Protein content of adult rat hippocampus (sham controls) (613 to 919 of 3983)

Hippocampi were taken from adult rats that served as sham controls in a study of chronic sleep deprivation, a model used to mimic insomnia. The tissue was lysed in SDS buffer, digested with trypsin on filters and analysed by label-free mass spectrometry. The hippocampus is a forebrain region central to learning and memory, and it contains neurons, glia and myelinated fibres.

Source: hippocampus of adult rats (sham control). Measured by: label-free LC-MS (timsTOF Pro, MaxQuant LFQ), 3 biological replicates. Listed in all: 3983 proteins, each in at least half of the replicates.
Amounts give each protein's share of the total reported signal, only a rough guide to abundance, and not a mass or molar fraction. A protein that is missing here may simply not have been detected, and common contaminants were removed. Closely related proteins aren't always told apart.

Ddb1 (DNA damage-binding protein 1) [G3V8T4]: 0.023%; rCG_32592 (Eukaryotic translation initiation factor 5A) [A6HFW8]: 0.023%; Gphn (Gephyrin) [A0A8I6A9T9]: 0.023%; Anxa3 (Annexin) [A6K668]: 0.023%; Ctsd (Cathepsin D) [F7F3R8]: 0.023%; rCG_37103 (RCG37103, isoform CRA_c) [A6HTT6]: 0.023%; Rplp0 (Large ribosomal subunit protein uL10) [P19945]: 0.023%; Echs1 (Enoyl Coenzyme A hydratase, short chain, 1, mitochondrial, isoform CRA_a) [A6HXG6]: 0.023%; Cfl2_predicted (Cofilin 2, muscle (Predicted), isoform CRA_b) [A6HBL2]: 0.022%; Syngr1 (Synaptogyrin 1, isoform CRA_c) [A6HSV7]: 0.022%; Pacs1 (Phosphofurin acidic cluster sorting protein 1) [F1LPG3]: 0.022%; Lrp1 (Prolow-density lipoprotein receptor-related protein 1) [G3V928]: 0.022%; Hapln4 (Hyaluronan and proteoglycan link protein 4) [D3Z9H2]: 0.022%; rCG_26070 (RCG26070, isoform CRA_b) [A6I3M4]: 0.022%; P4hb (Protein disulfide-isomerase) [A0A8I6A1R9]: 0.022%; Eprs1 (Glutamyl-prolyl-tRNA synthetase) [A0A8I6GJ92]: 0.022%; Pcsk1n (ProSAAS) [Q9QXU9]: 0.022%; Wfs1 (Wolframin) [Q9JLT5]: 0.022%; Ap1b1 (AP complex subunit beta) [G3V9N8]: 0.022%; Atp5mf (ATP synthase F(0) complex subunit f, mitochondrial) [D3ZAF6]: 0.022%; Lta4h (Leukotriene A-4 hydrolase) [P30349]: 0.022%; Rab5a (RAB5A, member RAS oncogene family) [A0A8I5ZS76]: 0.022%; Actn2 (F-actin cross-linking protein) [A6KN31]: 0.022%; Thop1 (Thimet oligopeptidase 1, isoform CRA_a) [A6K8C9]: 0.022%.
Uqcrh (Cytochrome b-c1 complex subunit 6) [A6JZ59]: 0.022%; Kif2a (Kinesin-like protein) [F1M8L1]: 0.022%; Ogt (UDP-N-acetylglucosamine--peptide N-acetylglucosaminyltransferase 110 kDa subunit) [A0A0G2K3V4]: 0.022%; Arpc3 (Actin-related protein 2/3 complex subunit 3) [B2GV73]: 0.022%; rCG_37389 (RCG37389, isoform CRA_b) [A6KHM4]: 0.022%; Ahsa1 (LOC681996 protein) [M0R811]: 0.022%; Clip2 (CAP-GLY domain containing linker protein 2) [G3V949]: 0.022%; Eea1 (Early endosome antigen 1) [A0A0G2K051]: 0.022%; Ensa (Endosulfine alpha, isoform CRA_b) [A6K303]: 0.021%; Lin7c (Protein lin-7 homolog) [A6HP07]: 0.021%; Ddah1 (N(G),N(G)-dimethylarginine dimethylaminohydrolase 1) [O08557]: 0.021%; Cbr1 (Carbonyl reductase (NADPH)) [A6JLM2]: 0.021%; Rasal1 (RAS protein activator like 1) [D3ZHY9]: 0.021%; Kif21a (Kinesin family member 21A) [D3ZSN6]: 0.021%; Bsg (Basigin, isoform CRA_c) [A6K8Y5]: 0.021%; Acsl6 (Long-chain-fatty-acid--CoA ligase) [A0A0A6YYM0]: 0.021%; rCG_47045 (Hypoxanthine phosphoribosyltransferase) [A6KUK4]: 0.021%; Usp9x (ubiquitinyl hydrolase 1) [A0A0G2K2C7]: 0.021%; Cisd1 (CDGSH iron-sulfur domain-containing protein 1) [B0K020]: 0.021%; rCG_30950 (ATPase inhibitor, mitochondrial) [A6IST8]: 0.021%; rCG_49400 (RBR-type E3 ubiquitin transferase) [A6J3G1]: 0.021%; Lancl1 (LanC (Bacterial lantibiotic synthetase component C)-like 1) [A6KFE1]: 0.021%; Kcnab2 (Voltage-gated potassium channel subunit beta-2) [A6IUI6]: 0.021%; Prkaca (cAMP-dependent protein kinase) [F7F4Z7]: 0.021%.
Blvrb_predicted (Biliverdin reductase B (Flavin reductase (NADPH)) (Predicted), isoform CRA_b) [F7FKS7]: 0.021%; Ube2l3 (Ube2l3 protein) [D3Z8W5]: 0.021%; Cacng8 (Voltage-dependent calcium channel gamma-8 subunit) [Q8VHW5]: 0.021%; Efhd2 (EF-hand domain-containing protein D2) [Q4FZY0]: 0.021%; Klc1 (Kinesin light chain) [A0A8L2QTG3]: 0.021%; Coro1b (Coronin) [G3V940]: 0.021%; Ndufa6 (NADH dehydrogenase [ubiquinone] 1 alpha subcomplex subunit 6) [D4A3V2]: 0.021%; Rapgef2 (Rap guanine nucleotide exchange factor 2) [F1M386]: 0.021%; Plcl2 (Phosphoinositide phospholipase C) [F1M324]: 0.021%; RGD1308959 (Similar to expressed sequence AV340375, isoform CRA_b) [A6J5C2]: 0.02%; Adap1 (Centaurin beta) [Q9QUI9]: 0.02%; Cops4 (COP9 signalosome complex subunit 4) [A6K5Z4]: 0.02%; Ranbp1 (Ran-specific GTPase-activating protein) [A6JSI0]: 0.02%; Aldh1l1 (Cytosolic 10-formyltetrahydrofolate dehydrogenase) [P28037]: 0.02%; Rab3c (Ras-related protein Rab-3) [A6I5M2]: 0.02%; Ugp2 (UTP--glucose-1-phosphate uridylyltransferase) [Q4V8I9]: 0.02%; Gnb5 (Guanine nucleotide binding protein, beta 5, isoform CRA_c) [A6I1C4]: 0.02%; Rhob (Ras homolog gene family, member B) [A6HAL9]: 0.02%; Lancl2 (LanC lantibiotic synthetase component C-like 2 (Bacterial)) [Q68FQ9]: 0.02%; Twf2 (Protein tyrosine kinase 9-like (A6-related protein) (Predicted), isoform CRA_b) [M0RAP2]: 0.02%; rCG_46042 (Calcium-transporting ATPase) [A6IC90]: 0.02%; Lrpprc (Leucine-rich PPR-motif containing, isoform CRA_b) [A6H9I4]: 0.02%; Sbf1 (SET binding factor 1) [A0A8I6AD51]: 0.02%; Slc8a1 (Sodium/calcium exchanger 1) [A6H9P0]: 0.02%.
Etfa (Electron transfer flavoprotein subunit alpha) [A0A8L2QBI2]: 0.02%; Srsf1 (Serine/arginine-rich splicing factor 1) [D4A9L2]: 0.02%; Hnrnpm (Heterogeneous nuclear ribonucleoprotein M) [F1M3D3]: 0.02%; Rhog (Ras homolog family member G) [Q32PX6]: 0.02%; Hpx (Hemopexin) [A6I7J2]: 0.02%; Dync1li1 (Dynein light intermediate chain) [G3V7G0]: 0.02%; Pdcd6ip (Programmed cell death 6-interacting protein) [A6I3M1]: 0.02%; Strn (Striatin) [G3V6L8]: 0.02%; Anks1b (Ankyrin repeat and sterile alpha motif domain-containing protein 1B) [P0C6S7]: 0.02%; Nipsnap2 (Glioblastoma amplified sequence) [Q5RK08]: 0.019%; Alcam (Activated leukocyte cell adhesion molecule) [A0A8L2UHD3]: 0.019%; Lmnb1 (Lamin B1) [G3V7U4]: 0.019%; Akap5 (A-kinase anchoring protein 5) [F1LPP6]: 0.019%; Tom1l2 (Target of myb1 like 2 membrane trafficking protein) [A0A8I5ZP70]: 0.019%; Ndufs4 (NADH dehydrogenase [ubiquinone] iron-sulfur protein 4, mitochondrial) [A6I5S1]: 0.019%; Aldh7a1 (aldehyde dehydrogenase (NAD(+))) [A6IX62]: 0.019%; Camk1d (Calcium/calmodulin-dependent protein kinase ID) [A0A8I6AUH0]: 0.019%; rCG_27135 (Major prion protein) [A6HQE9]: 0.019%; Arfgap1 (ADP-ribosylation factor GTPase activating protein 1) [Q3S4A4]: 0.019%; Psma6 (Proteasome subunit alpha type) [A6HBM1]: 0.019%; Capn2 (Calpain 2) [A0A8I6A3B4]: 0.019%; Gars1 (Glycine--tRNA ligase) [Q5I0G4]: 0.019%; Pak3 (Serine/threonine-protein kinase PAK 3) [A6KG82]: 0.019%; Cplx1 (Complexin 1) [A6KPF0]: 0.019%.
Esd (S-formylglutathione hydrolase) [A6HTR6]: 0.019%; Auh (Methylglutaconyl-CoA hydratase, mitochondrial) [F1LU71]: 0.019%; Hmgb1-ps4 (HMG box domain-containing protein) [A0A8I5Y7D7]: 0.019%; Cpne7 (Copine-7) [H1UBN0]: 0.019%; Qpc (Cytochrome b-c1 complex subunit 8) [A6HEC7]: 0.019%; rCG_32861 (RCG32861, isoform CRA_b) [A6HG66]: 0.019%; Aco1 (Aconitase 1) [A0A8I5ZLC2]: 0.019%; Gnaz (Guanine nucleotide binding protein, alpha z subunit, isoform CRA_a) [A6JKM2]: 0.019%; Wars1 (Tryptophan--tRNA ligase, cytoplasmic) [F8WFH8]: 0.019%; Git1 (ARF GTPase-activating protein GIT1) [Q9Z272]: 0.019%; Hebp1 (Hebp1 protein) [A0A9K3Y6Z3]: 0.019%; Ly6h_predicted (Lymphocyte antigen 6 complex, locus H (Predicted), isoform CRA_a) [A6HS09]: 0.019%; Sh3bgrl3 (SH3 domain-binding glutamic acid-rich-like protein 3) [B2RZ27]: 0.019%; Ndufs5 (NADH dehydrogenase [ubiquinone] iron-sulfur protein 5) [B5DEL8]: 0.019%; Anp32a (Acidic leucine-rich nuclear phosphoprotein 32 family member) [Q5PPH9]: 0.019%; Purb (Purine rich element binding protein B) [A0A8I5ZZX6]: 0.019%; Map1lc3a (Microtubule-associated protein 1 light chain 3 alpha, isoform CRA_a) [A6KI25]: 0.019%; Atp5f1e (ATP synthase F(1) complex subunit epsilon, mitochondrial) [A6KL35]: 0.019%; Nrxn3 (Neurexin 3) [A0A8I6GKC4]: 0.019%; Strap (Serine/threonine kinase receptor associated protein) [M0RCV0]: 0.018%; Acad9 (Complex I assembly factor ACAD9, mitochondrial) [B1WC61]: 0.018%; Pip4k2b (Phosphatidylinositol 5-phosphate 4-kinase type-2 beta) [O88377]: 0.018%; Acsbg1 (Long-chain-fatty-acid--CoA ligase ACSBG1) [Q924N5]: 0.018%; Hepacam (Hepatic and glial cell adhesion molecule) [D3ZEI4]: 0.018%.
Kctd12 (Potassium channel tetramerization domain containing 12) [A0A8I5Y7I2]: 0.018%; Bpnt1 (3(2), 5-bisphosphate nucleotidase 1) [A0A8L2Q072]: 0.018%; Acot9 (Acyl-CoA thioesterase 9) [Q5U2X8]: 0.018%; rCG_37704 (Actin-related protein 2/3 complex subunit 5) [A6JEW0]: 0.018%; Vcl (Vinculin) [R9PXU6]: 0.018%; Maoa (Amine oxidase) [G3V9Z3]: 0.018%; Fahd2a (Oxaloacetate tautomerase Fahd2a, mitochondrial) [B2RYW9]: 0.018%; Eif4h (Eukaryotic translation initiation factor 4H) [Q5XI72]: 0.018%; Vapa (Vesicle-associated membrane protein, associated protein a, isoform CRA_b) [A6JRB7]: 0.018%; Camk2g (Calcium/calmodulin-dependent protein kinase type II subunit gamma) [P11730]: 0.018%; Sfxn1 (Sideroflexin-1) [Q63965]: 0.018%; Slc6a1 (Transporter) [A6IBU6]: 0.018%; Gdap1l1 (Ganglioside-induced differentiation-associated protein 1-like 1) [B4F774]: 0.018%; Cmpk1 (UMP-CMP kinase) [Q4KM73]: 0.018%; Oat (Ornithine aminotransferase) [A6HWY7]: 0.018%; Ndufa2 (NADH dehydrogenase [ubiquinone] 1 alpha subcomplex subunit 2) [D3ZS58]: 0.018%; Abr_predicted (Active breakpoint cluster region-related protein) [A6HGV7]: 0.018%; Nudc (Nuclear migration protein nudC) [A0A0G2K0V8]: 0.018%; Rala (RAS like proto-oncogene A) [A0A8L2Q942]: 0.018%; Hadhb (Hydroxyacyl-Coenzyme A dehydrogenase/3-ketoacyl-Coenzyme A thiolase/enoyl-Coenzyme A hydratase (Trifunctional protein), beta subunit, isoform CRA_b) [A6HAE3]: 0.018%; rCG_25255 (RCG25255, isoform CRA_a) [A6I1M0]: 0.018%; Ppm1h (Protein phosphatase 1H) [Q5M821]: 0.018%; Chchd3 (Coiled-coil-helix-coiled-coil-helix domain containing 3) [A0A8I6AD55]: 0.018%; Centg1 (Centaurin, gamma 1) [A6HQS4]: 0.018%.
Shank1 (SH3 and multiple ankyrin repeat domains protein 1) [Q9WV48]: 0.018%; Epha4 (receptor protein-tyrosine kinase) [D3ZZK3]: 0.018%; Cacybp (Calcyclin-binding protein) [A6ID58]: 0.018%; Ndufb8_predicted (NADH dehydrogenase [ubiquinone] 1 beta subcomplex subunit 8, mitochondrial) [B2RYU4]: 0.018%; Appl1 (Adaptor protein, phosphotyrosine interacting with PH domain and leucine zipper 1) [D3ZWA8]: 0.018%; Pcyox1 (Prenylcysteine oxidase 1, isoform CRA_a) [A6IAW5]: 0.018%; Plppr4 (Phospholipid phosphatase related 4) [A0A8I6A0S8]: 0.018%; Usmg5 (ATP synthase membrane subunit K, mitochondrial) [A6JHP6]: 0.017%; Ndufa7 (NADH dehydrogenase [ubiquinone] 1 alpha subcomplex subunit 7) [F7FE81]: 0.017%; Ndufa5 (NADH dehydrogenase [ubiquinone] 1 alpha subcomplex subunit 5) [A6IE84]: 0.017%; Ndufb4 (NADH dehydrogenase [ubiquinone] 1 beta subcomplex subunit 4) [F1LPG5]: 0.017%; Plxna4 (Plexin A4) [D3ZES7]: 0.017%; RGD1308367 (Ermin) [A6JF53]: 0.017%; Fth1 (Ferritin) [Q66HI5]: 0.017%; Ppp5c (Serine/threonine-protein phosphatase) [Q68G16]: 0.017%; rCG_54961 (Calbindin) [A6IIA7]: 0.017%; Crk (Adapter molecule crk) [Q63768]: 0.017%; Psma5 (Proteasome subunit alpha type) [Q6P9V6]: 0.017%; Tceal6 (Transcription elongation factor A like 3) [M0RBL8]: 0.017%; Psmb5 (Proteasome subunit beta) [G3V7Q6]: 0.017%; Rgs7 (Regulator of G-protein signaling 7) [A0A8I6AKV4]: 0.017%; Dusp3 (Dual specificity protein phosphatase) [B5DFF7]: 0.017%; Pdia6 (Protein disulfide-isomerase A6) [A0A8I6G592]: 0.017%; Ddx1 (ATP-dependent RNA helicase) [A6HAQ9]: 0.017%.
Sars1 (serine--tRNA ligase) [A6HV02]: 0.017%; Aprt (Adenine phosphoribosyltransferase) [P36972]: 0.017%; Grin1 (Glutamate receptor) [Q62683]: 0.017%; Ptprd (protein-tyrosine-phosphatase) [A0A8I6AEM0]: 0.017%; Tpm1 (Tropomyosin 1) [F7FIS4]: 0.017%; Psmc4 (Proteasome (Prosome, macropain) 26S subunit, ATPase, 4, isoform CRA_a) [A6J9G3]: 0.017%; Cdc37 (Hsp90 co-chaperone Cdc37) [A0A140TAG9]: 0.017%; Eps15l1 (Epidermal growth factor receptor pathway substrate 15-like 1) [A0A0G2QC53]: 0.017%; Mthfd1 (C-1-tetrahydrofolate synthase, cytoplasmic) [A6HCA1]: 0.017%; rCG_39189 (Annexin) [A6KMI0]: 0.017%; Ptpa (Serine/threonine-protein phosphatase 2A activator) [B2RYQ2]: 0.017%; RGD1304884_predicted (SBF1/SBF2 domain-containing protein) [A6IZL8]: 0.017%; Psmd1 (26S proteasome non-ATPase regulatory subunit 1) [G3V8B6]: 0.017%; Cask (Calcium/calmodulin dependent serine protein kinase) [A0A8I6APQ1]: 0.017%; Bat1a (RNA helicase) [A6KTX4]: 0.017%; Elob (Elongin-B) [P62870]: 0.017%; Hnrnpr (Heterogeneous nuclear ribonucleoprotein R) [Q566E4]: 0.017%; Prkar1a (Protein kinase, cAMP dependent regulatory, type I, alpha, isoform CRA_a) [A6HKB8]: 0.017%; Itpa (Inosine triphosphate pyrophosphatase) [D3ZW55]: 0.017%; rCG_34652 (Nucleophosmin) [A6HDG2]: 0.017%; Cntnap2 (Contactin associated protein 2) [A0A8I6GH02]: 0.017%; Slc25a17 (Solute carrier family 25 member 17) [A0A8I5ZYX0]: 0.016%; Hyou1 (Hyou1 protein) [Q6P136]: 0.016%; Ndufb9 (NADH dehydrogenase [ubiquinone] 1 beta subcomplex subunit 9) [B2RYW3]: 0.016%.
Etfb (Electron transfer flavoprotein subunit beta) [Q68FU3]: 0.016%; rCG_50079 (Ras-related protein Rap-2) [A6JVM6]: 0.016%; RGD1307010 (VOC domain-containing protein) [A6HGV1]: 0.016%; Cd47 (Leukocyte surface antigen CD47) [A6IQU0]: 0.016%; Ak4 (Adenylate kinase 4, mitochondrial) [Q9WUS0]: 0.016%; Hdlbp (High density lipoprotein binding protein) [A6JR01]: 0.016%; rCG_30290 (RCG30290, isoform CRA_b) [A6ILU5]: 0.016%; Hist2h4_predicted (Histone H4) [A6KLQ0]: 0.016%; Cttnbp2 (Cortactin-binding protein 2) [A0A8I5YC08]: 0.016%; Ncald (Neurocalcin delta, isoform CRA_a) [A6HR47]: 0.016%; Vapb (Vesicle-associated membrane protein, associated protein B and C) [A6KL13]: 0.016%; Igh-1a (Ig gamma-2B chain C region) [P20761]: 0.016%; Hnrnpc (Heterogeneous nuclear ribonucleoprotein C) [A0A140TAH9]: 0.016%; Wipf3 (WAS/WASL-interacting protein family member 3) [Q9Z0G8]: 0.016%; Scamp1 (Secretory carrier-associated membrane protein) [A6I4W5]: 0.016%; Dync1i1 (Dynein cytoplasmic 1 intermediate chain 1, isoform CRA_a) [A0A173DW29]: 0.016%; Ca1 (Carbonic anhydrase 1) [B0BNN3]: 0.016%; Nptx1 (Neuronal pentraxin-1) [P47971]: 0.016%; Ryr2 (Ryanodine receptor 2) [B0LPN4]: 0.016%; rCG_62254 (Mitochondrial import inner membrane translocase subunit) [A6HC17]: 0.016%; Wdr37 (WD repeat domain 37) [A0A8I6GF74]: 0.016%; Rad23b (UV excision repair protein RAD23) [A0A8I6AUT2]: 0.016%; Rida (2-iminobutanoate/2-iminopropanoate deaminase) [P52759]: 0.016%; Akap2 (A-kinase anchoring protein 2) [A0A8I5Y1X4]: 0.016%.
Mtch2 (Mitochondrial carrier 2) [B0BN52]: 0.016%; Uqcr10 (Complex III subunit 9) [B2RYX1]: 0.016%; Nrxn1 (Neurexin 1) [M0RBN6]: 0.016%; Cox7a2l (Cox7a2l protein) [B2RYT5]: 0.016%; Rps4x (40S ribosomal protein S4) [X1WI37]: 0.016%; Iars2 (isoleucine--tRNA ligase) [A0A0G2K261]: 0.016%; Myo1d (Unconventional myosin-Id) [Q63357]: 0.016%; rCG_48194 (RCG48194, isoform CRA_a) [A6HXQ6]: 0.016%; Ube2o (Ubiquitin-conjugating enzyme E2O) [A0A8I6A0W6]: 0.016%; Wdr47 (WD repeat domain 47) [G3V9M3]: 0.016%; Ptpn11 (Tyrosine-protein phosphatase non-receptor type) [A6J1G3]: 0.016%; Nap1l4 (Nucleosome assembly protein 1-like 4) [A0A8I6G1Z9]: 0.016%; Epn1 (Epsin 1) [A0A8I6GJL1]: 0.015%; Prex1 (Phosphatidylinositol-3,4,5-trisphosphate-dependent Rac exchange factor 1) [A0A8I6GLR6]: 0.015%; Prkar2a (cAMP-dependent protein kinase type II-alpha regulatory subunit) [P12368]: 0.015%; Pa2g4 (Proliferation-associated protein 2G4) [Q6AYD3]: 0.015%; Ddx3x (RNA helicase) [A0A8I6ACZ0]: 0.015%; Sec14l2 (SEC14-like 2 (S. cerevisiae)) [Q5EBD0]: 0.015%; Gstt3 (glutathione transferase) [A0A8I5ZLR0]: 0.015%; rCG_43800 (Glucose-6-phosphate 1-dehydrogenase) [A6KRP9]: 0.015%; Fkbp4 (Peptidyl-prolyl cis-trans isomerase FKBP4) [Q9QVC8]: 0.015%; Ctnnd2 (Catenin delta 2) [A0A8I6AP92]: 0.015%; Cst3 (Cystatin C, isoform CRA_b) [A6K7D9]: 0.015%; rCG_23986 (RCG23986, isoform CRA_a) [A6JWI6]: 0.015%.
Rpl12 (Large ribosomal subunit protein uL11) [A0A8I6AFD1]: 0.015%; Ubqln2 (Ubiquilin 2) [D4AA63]: 0.015%; Trap1 (TNF receptor-associated protein 1) [A0A8I6GKV1]: 0.015%; Snd1 (Staphylococcal nuclease domain-containing protein) [A6IEB2]: 0.015%; Cpne4 (Copine 4 protein) [H1UBM8]: 0.015%; Uso1 (General vesicular transport factor p115) [A0A8I6A7H7]: 0.015%; Gpd1l1 (Glycerol-3-phosphate dehydrogenase) [D3ZAP9]: 0.015%; Rbmxrt_predicted (RNA binding motif protein, X chromosome retrogene (Predicted)) [A6IYJ5]: 0.015%; Hibadh (3-hydroxyisobutyrate dehydrogenase) [A0A8I6AQ40]: 0.015%; Pgrmc1 (Membrane-associated progesterone receptor component 1) [A6JMF3]: 0.015%; Psmc2 (Proteasome 26S subunit, ATPase 2) [G3V7L6]: 0.015%; Actr3b (Actin related protein 3B) [A0A8I6GL35]: 0.015%; Khsrp (KH-type splicing regulatory protein) [M0R961]: 0.015%; Sec31a (SEC31 homolog A, COPII coat complex component) [A0A8L2QIX3]: 0.015%; Tmsb10 (Thymosin beta-10) [P63312]: 0.015%; rCG_38845 (NADH dehydrogenase [ubiquinone] 1 alpha subcomplex subunit 13) [A6KAA4]: 0.015%; Nnt (proton-translocating NAD(P)(+) transhydrogenase) [Q5BJZ3]: 0.015%; Ncl (Nucleolin) [A6JWH0]: 0.015%; Usp14 (Ubiquitin carboxyl-terminal hydrolase) [Q5U2N2]: 0.015%; Scg2 (Secretogranin-2) [A6JW74]: 0.015%; Arl8a (ADP-ribosylation factor like GTPase 8A) [D3ZPP2]: 0.015%; Gripap1 (GRIP1 associated protein 1, isoform CRA_b) [A6KP79]: 0.015%; Mapk3 (Mitogen-activated protein kinase 3) [P21708]: 0.015%; Syncrip (Synaptotagmin binding, cytoplasmic RNA interacting protein) [A0A0G2K9J1]: 0.015%.
Ndufab1 (Acyl carrier protein) [D3ZF13]: 0.015%; Dnah11 (Dynein, axonemal, heavy chain 11) [A0A8I6GH84]: 0.015%; Rnh1 (Ribonuclease inhibitor) [F7F8M8]: 0.015%; rCG_35658 (RCG35658, isoform CRA_a) [A6KF93]: 0.015%; LOC362855 (RNA-splicing ligase RtcB homolog) [A6IFD0]: 0.015%; Rogdi (Protein rogdi homolog) [Q4V7D2]: 0.015%; Mapre1 (Microtubule-associated protein, RP/EB family, member 1) [A0A0G2JT48]: 0.015%; Sfxn5 (Sidoreflexin) [A6IAR4]: 0.015%; Ndufs7 (NADH dehydrogenase [ubiquinone] iron-sulfur protein 7, mitochondrial) [A6K8N6]: 0.015%; Dlgh1 (Discs, large homolog 1 (Drosophila), isoform CRA_a) [A6IRV7]: 0.015%; Dynll1 (Dynein light chain 1, cytoplasmic) [P63170]: 0.015%; Prrt2 (Proline-rich transmembrane protein 2) [D3ZFB6]: 0.015%; Erp29 (Endoplasmic reticulum resident protein 29) [P52555]: 0.015%; Bdh1 (D-beta-hydroxybutyrate dehydrogenase, mitochondrial) [P29147]: 0.015%; RGD1565289_predicted (MICOS complex subunit) [A6IQ10]: 0.015%; Ndufc2 (NADH dehydrogenase [ubiquinone] 1 subunit C2) [F7FFG0]: 0.014%; rCG_45322 (Proteasome subunit alpha type) [A6K9C2]: 0.014%; Sgta (Small glutamine rich tetratricopeptide repeat co-chaperone alpha) [A0A8L2QED2]: 0.014%; Itsn1 (Intersectin 1) [A0A8I6ARZ8]: 0.014%; Ttyh1 (Protein tweety homolog) [A0A8I6A9D1]: 0.014%; rCG_31394 (6-phosphogluconate dehydrogenase, decarboxylating) [A6IUA3]: 0.014%; Tbcb (Tubulin folding cofactor B) [Q1RP74]: 0.014%; Pls3 (Plastin 3 (T-isoform), isoform CRA_a) [A6KGB3]: 0.014%; Hpcal4 (Hippocalcin-like protein 4) [P35332]: 0.014%.
Gsk3b ([tau protein] kinase) [A6IR80]: 0.014%; Xpnpep1 (X-prolyl aminopeptidase 1) [A0A8L2QGG3]: 0.014%; Lrrc7 (Leucine rich repeat containing 7) [F1M4K6]: 0.014%; Pgls (6-phosphogluconolactonase) [P85971]: 0.014%; Gpr158 (G protein-coupled receptor 158) [A0A0A0MY13]: 0.014%; Psmd11 (26S proteasome non-ATPase regulatory subunit 11) [F1LMZ8]: 0.014%; Ndrg4 (NDRG family member 4) [G3V7P8]: 0.014%; Sri (Sorcin) [A0A8I5ZTT7]: 0.014%; Scn2a (Sodium channel protein) [A0A8I5YBA6]: 0.014%; Cpne5 (Copine 5) [A0A8I5ZN81]: 0.014%; Agap3 (ArfGAP with GTPase domain, ankyrin repeat and PH domain 3) [U6A022]: 0.014%; Tnc (Tenascin C) [B2LYI9]: 0.014%; rCG_40752 (RCG40752, isoform CRA_c) [A6KP31]: 0.014%; Lxn (Latexin, isoform CRA_b) [A6J5L6]: 0.014%; Sncg (Gamma-synuclein) [A6KFS0]: 0.014%; Necab2 (N-terminal EF-hand calcium-binding protein 2) [A0A5H1ZRU5]: 0.014%; Kif1a (Kinesin-like protein KIF1A) [F1M4A4]: 0.014%; Nars1 (asparagine--tRNA ligase) [A0A0G2JUE7]: 0.014%; Nudt3 (diphosphoinositol-polyphosphate diphosphatase) [A6JJM7]: 0.014%.